LOC100273202 Carboxypeptidase, Zea mays

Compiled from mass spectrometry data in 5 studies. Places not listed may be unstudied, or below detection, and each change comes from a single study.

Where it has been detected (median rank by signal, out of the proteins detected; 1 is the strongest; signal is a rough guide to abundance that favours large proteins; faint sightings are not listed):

root — #690 of 1600 (4 studies, 580 to 1200)
leaf — #740 of 1600 (2 studies, 540 to 940)

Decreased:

leaves of popcorn maize seedlings of the osmotic-sensitive inbred line 1877-3; PEG osmotic stress vs control in sensitive line: 1.6-fold (n=3)